== LOC100000275 1-phosphatidylinositol phosphodiesterase in Danio rerio ==

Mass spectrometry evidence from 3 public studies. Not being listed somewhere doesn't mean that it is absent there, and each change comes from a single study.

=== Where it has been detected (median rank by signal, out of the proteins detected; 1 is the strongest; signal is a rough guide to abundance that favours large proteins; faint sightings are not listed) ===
liver	rank 320 of 700 (1 study)
gut	rank 330 of 480 (1 study)
gastrointestinal tract	rank 730 of 1700 (1 study)